# Daphnia magna APZ42_011511 – Ras-related protein Rab-2

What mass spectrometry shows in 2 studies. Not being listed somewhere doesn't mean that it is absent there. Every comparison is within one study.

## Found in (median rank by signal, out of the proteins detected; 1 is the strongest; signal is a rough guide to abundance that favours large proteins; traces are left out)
whole body  rank 840 of 4400 (1 study)
gut  rank 1100 of 5000 (1 study)
whole organism  rank 930 of 2300 (1 study)